# DnaJ heat shock protein family (Hsp40) member C7 (DNAJC7) in Bos taurus

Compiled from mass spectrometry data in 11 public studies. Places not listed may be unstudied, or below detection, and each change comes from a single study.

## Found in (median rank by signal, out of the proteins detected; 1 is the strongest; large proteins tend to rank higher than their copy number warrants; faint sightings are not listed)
  MDBK cells (Bos taurus with Caprine alphaherpesvirus 1) [rank 810 of 3100 (1 study)]
  MDBK cells [rank 880 of 3100 (1 study)]
  4-6 cell embryo [rank 890 of 1600 (1 study)]
  8-12 cell embryo [rank 890 of 1600 (1 study)]
  blastocyst [rank 1100 of 2200 (2 studies, 860 to 1200)]
  embryo [rank 1100 of 1700 (1 study)]
  myoblasts [rank 1900 of 4800 (1 study)]
  testis [rank 2100 of 4400 (1 study)]
  rumen epithelium [rank 1800 of 3000 (1 study)]
  granulosa cells [rank 2200 of 4100 (1 study)]
  kidney [rank 2700 of 5200 (1 study)]
  arcuate nucleus [rank 2700 of 4300 (1 study)]

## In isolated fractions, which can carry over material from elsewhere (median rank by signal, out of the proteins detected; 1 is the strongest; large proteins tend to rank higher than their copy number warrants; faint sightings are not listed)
  lens cortex, insoluble fraction [rank 260 of 1200 (1 study)]

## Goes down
  conventional differentiation medium vs undifferentiated myoblasts in myoblast medium — primary bovine myoblast lines derived from skeletal muscle and expanded in culture — 2.1× (n=2)

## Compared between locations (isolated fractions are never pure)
  outer cortex region 1 vs outer cortex region 2 — insoluble fraction of lens cortex fiber cells from bovine lenses — 2× lower (n=4)
  outer cortex region 2 vs inner cortex — insoluble fraction of lens cortex fiber cells from bovine lenses — 11× higher (n=4)